# ltv1 (Protein LTV1 homolog), Danio rerio

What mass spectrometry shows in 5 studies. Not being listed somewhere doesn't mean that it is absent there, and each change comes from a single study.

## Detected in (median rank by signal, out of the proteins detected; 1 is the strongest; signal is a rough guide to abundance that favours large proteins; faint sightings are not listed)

larval trunk | rank 1900 of 5700 (1 study)
liver | rank 2400 of 5200 (1 study)
embryo | rank 3400 of 5700 (2 studies, 2300 to 4500)
PAC2 cells | rank 4000 of 6400 (1 study)

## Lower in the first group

day 14 (stationary phase) vs day 8 (exponential phase), in zebrafish PAC2 embryonic cell line cultured cells: 2.1x (n=4)
day 28 (late stationary phase) vs day 4 (early exponential phase), in zebrafish PAC2 embryonic cell line cultured cells: 2.3x (n=3)
day 18 (early stationary phase) vs day 7 (mid-exponential phase), in zebrafish PAC2 embryonic cell line cultured cells: 2.2x (n=3)